Title: AGT2 (Alanine--glyoxylate aminotransferase 2 homolog 1, mitochondrial), Arabidopsis thaliana [Q940M2]

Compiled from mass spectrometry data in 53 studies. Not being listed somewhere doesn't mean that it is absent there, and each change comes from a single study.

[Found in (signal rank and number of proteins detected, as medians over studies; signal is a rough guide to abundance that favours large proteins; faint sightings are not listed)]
  leaf epidermis (Arabidopsis thaliana with Fusarium graminearum) — rank 500 of 3600 (1 study)
  leaf epidermis — rank 570 of 3700 (1 study)
  dry seed — rank 540 of 2800 (1 study)
  cultured cells — rank 740 of 5100 (2 studies, 580 to 900)
  seed — rank 460 of 1400 (3 studies, 390 to 540)
  root — rank 1100 of 5700 (6 studies, 820 to 1300)
  leaf — rank 1200 of 3100 (6 studies, 610 to 1800)
  seedling — rank 1500 of 4500 (16 studies, middle half 1300 to 1700)
  whole plant — rank 1800 of 4600 (5 studies, 880 to 3000)
  embryo — rank 1200 of 1900 (1 study)
  rosette — rank 2000 of 4000 (2 studies, 1400 to 2500)
  seedling (Arabidopsis thaliana with Actinacidiphila cocklensis) — rank 1500 of 2400 (1 study)
  shoot — rank 2100 of 4400 (5 studies, 820 to 2300)
  cell suspension culture — rank 2200 of 4800 (1 study)
  seedling (Arabidopsis thaliana with Actinacidiphila bryophytorum) — rank 1600 of 2400 (1 study)
  mature pollen — rank 2300 of 3700 (1 study)

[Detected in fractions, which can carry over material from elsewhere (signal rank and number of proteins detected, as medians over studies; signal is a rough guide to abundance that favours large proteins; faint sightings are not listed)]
  hypocotyl, cytosol — rank 230 of 2900 (1 study)
  seed, monosomes — rank 780 of 6300 (1 study)
  cotyledon, soluble fraction — rank 530 of 1800 (1 study)
  seed, polysomes — rank 950 of 5300 (1 study)
  cell suspension culture, soluble fraction — rank 1400 of 6000 (1 study)

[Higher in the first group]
  roots of Arabidopsis thaliana seedlings; G. diazotrophicus PAL5 volatiles (21 days) vs no volatiles: 4-fold (n=3)
  seeds of Arabidopsis thaliana accession Cvi-0; imbibed (48 h) vs after-ripened seeds, monosomal fraction: 1.6-fold (n=3)
  seeds of Arabidopsis thaliana accession Cvi-0 vs seeds of Arabidopsis thaliana accession Col-0; Cvi-0 vs Col-0, imbibed seeds, monosomal fraction: 3.2-fold (n=3)
  seeds of Arabidopsis thaliana accession Cvi-0 vs seeds of Arabidopsis thaliana accession Col-0; Cvi-0 vs Col-0, imbibed seeds, polysomal fraction: 2.3-fold (n=3)
  Arabidopsis thaliana Col-0 plants; carbon starvation vs control with carbon: 2.5-fold (n=4)
  Arabidopsis thaliana Col-0 plants; nitrogen starvation vs control with nitrogen: 1.9-fold (n=4)
  Arabidopsis thaliana plants; carbon starvation vs control with carbon, in atg5 knockout: 2.1-fold (n=4)
  Arabidopsis thaliana plants; nitrogen starvation vs control with nitrogen, in atg5 knockout: 1.8-fold (n=4); this study has 4 more such comparisons

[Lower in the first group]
  Arabidopsis thaliana suspension cell cultures; phosphate vs phosphate-starved: 1.8-fold (n=4)
  leaves of hydroponically grown Arabidopsis thaliana Col-0 wild-type plants; cold (5 °C, 7 days) in the dark vs 20 °C at standard light, both with dexamethasone: 3-fold
  seeds of Arabidopsis thaliana Col-0; 48 h vs 26 h after imbibition: 2.2-fold (n=3)

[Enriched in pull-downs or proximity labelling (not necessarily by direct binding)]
  mitochondria from flower buds of Arabidopsis thaliana expressing the IMTACT construct; IMTACT affinity-purified vs crude mitochondrial fraction, flower buds: 2.6-fold (n=4)
  anti-HA pull-downs from mitochondria purified from Arabidopsis thaliana; mtIF3-HA pull-down vs wild-type control pull-down: 5.2-fold (n=2)
  streptavidin pull-downs of mitochondria from Arabidopsis thaliana root cell cultures; MTF BirA mitochondrial pull-down vs wild-type control pull-down: 2.3-fold (n=3)
  mRACE affinity purifications from Arabidopsis thaliana root cultures; mRACE pull-down of MTF-labelled mitochondria vs wild-type negative control, root cultures: 2.7-fold (n=3)
  mRACE affinity purifications from seedlings of Arabidopsis thaliana; mRACE pull-down of MTF-labelled mitochondria vs wild-type negative control, seedlings: 9-fold (n=4)